MET6 – 5-methyltetrahydropteroyltriglutamate--homocysteine methyltransferase in Saccharomyces cerevisiae

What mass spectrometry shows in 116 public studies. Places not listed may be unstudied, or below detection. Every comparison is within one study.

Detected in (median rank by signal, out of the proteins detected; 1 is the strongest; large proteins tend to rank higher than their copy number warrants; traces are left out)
cultured cells | rank 40 of 2700 (98 studies, middle half 16 to 110)
colonies | rank 67 of 2500 (1 study)
yeast bread (Triticum aestivum with Saccharomyces cerevisiae) | rank 120 of 1400 (1 study)
meiotic cells | rank 180 of 2600 (1 study)

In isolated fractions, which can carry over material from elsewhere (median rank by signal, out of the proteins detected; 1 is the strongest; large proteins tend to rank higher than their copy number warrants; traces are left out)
cultured cells, cytosol | rank 85 of 2600 (1 study)
cultured cells, soluble fraction | rank 90 of 2200 (4 studies, 16 to 170)
cultured cells, monosome fraction F1 | rank 67 of 1000 (1 study)
cultured cells, polysome fraction F2 (disomes) | rank 65 of 920 (1 study)
cultured cells, polysome fraction F3 | rank 71 of 840 (1 study)
cultured cells, polysome fraction F4 | rank 79 of 810 (1 study)
cultured cells, 12,000 g pellet | rank 180 of 3600 (1 study)
cultured cells, heavy polysome fraction F5 | rank 80 of 680 (1 study)
cultured cells, 24,000 g pellet | rank 200 of 3400 (1 study)
cultured cells, 6,000 g pellet | rank 220 of 4000 (1 study)
cultured cells, 3,000 g pellet | rank 220 of 3900 (1 study)
cultured cells, 1,000 g pellet | rank 250 of 3900 (1 study)
cultured cells, mitochondria | rank 240 of 3000 (3 studies, 200 to 370)
cultured cells, 78,000 g pellet | rank 290 of 2800 (1 study)
cultured cells, insoluble fraction | rank 310 of 3000 (2 studies, 300 to 320)
cultured cells, nucleus | rank 350 of 3400 (2 studies, 270 to 430)
cultured cells, vacuoles | rank 240 of 1600 (4 studies, 180 to 400)
cultured cells, ribosomes | rank 310 of 1900 (1 study)
cultured cells, chromatin | rank 620 of 4300 (2 studies, 140 to 1100)
cultured cells, vacuolar membrane | rank 740 of 2600 (1 study)

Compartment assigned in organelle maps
cytosol | yeast cells

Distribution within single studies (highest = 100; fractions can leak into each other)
fractions of cultured cells: whole 100, crude membranes 16, carbonate-washed membranes 9, ER membranes, Rtn1 immunoisolation 3
fractions of cultured cells: 50 kDa filter retentate 100, 100 kDa filter retentate 95, 30 kDa filter retentate 4
fractions of cultured cells: cytosol 100, 3,000 g pellet 27, 1,000 g pellet 22, 12,000 g pellet 22, down to 78,000 g pellet 10

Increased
46 °C for 30 min vs 25 °C [soluble fraction of Saccharomyces cerevisiae cultures]: 1.7× (n=3)
42 °C for 60 min vs 25 °C, Hsf1-depleted Msn2/4-deleted cells [Saccharomyces cerevisiae cells]: 2.1× (n=3)
37 °C for 60 min vs 25 °C, Hsf1-depleted Msn2/4-deleted cells [Saccharomyces cerevisiae cells]: 1.7× (n=3)
Hsf1 depletion with Msn2/Msn4 deletion vs wild type, at 37 °C for 60 min [Saccharomyces cerevisiae cells]: 2.2× (n=3)
Hsf1 depletion with Msn2/Msn4 deletion vs wild type, at 42 °C for 60 min [Saccharomyces cerevisiae cells]: 1.6× (n=3); this study has 2 more such comparisons

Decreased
tunicamycin (4 h) vs untreated [wild-type Saccharomyces cerevisiae cells grown in SCD medium]: 1.8× (n=4)
ups1Δ vs wild type [Saccharomyces cerevisiae cells grown in synthetic complete glucose medium]: 1.8× (n=4)
8 mM DTT (2 h) vs untreated [whole-cell homogenate of Saccharomyces cerevisiae (strain SSY122) cells grown in SCD medium]: 1.7× (n=3)
2 ug/ml tunicamycin (3 h) vs untreated [whole-cell homogenate of Saccharomyces cerevisiae (strain SSY122) cells grown in SCD medium]: 1.7× (n=3)
oleate vs glucose as carbon source [whole cells of Saccharomyces cerevisiae strain BY4741]: 1.8× (n=4)

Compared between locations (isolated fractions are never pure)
pellet vs supernatant fraction, unstressed [high-speed sedimentation fractions of cross-linked lysate of Saccharomyces cerevisiae cells expressing Myc-tagged Tpk3]: 31× lower (n=3)
Elo3-isolated ER membranes vs whole cell lysate [Saccharomyces cerevisiae cells expressing Elo3 bait grown in SCD complete medium]: 17× lower (n=3)
Rtn1-isolated ER membranes vs whole cell lysate [Saccharomyces cerevisiae cells expressing Rtn1 bait grown in SCD complete medium]: 13× lower (n=3)

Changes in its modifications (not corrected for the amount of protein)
S242 phosphorylation (P05694): rapamycin for 1 h vs untreated, in npr1 deletion cells [Saccharomyces cerevisiae cells grown in synthetic dextrose complete medium]: 2.4× higher (n=3)
S376 phosphorylation (P05694): nitrogen starvation vs exponential growth, wild type [Saccharomyces cerevisiae wild-type cells grown in synthetic dextrose complete medium]: 1.5× higher (n=6)
S4 phosphorylation (P05694): nitrogen starvation vs exponential growth, wild type [Saccharomyces cerevisiae wild-type cells grown in synthetic dextrose complete medium]: 1.9× higher (n=6)
S476 phosphorylation (P05694): nitrogen starvation vs exponential growth, wild type [Saccharomyces cerevisiae wild-type cells grown in synthetic dextrose complete medium]: 1.7× higher (n=6)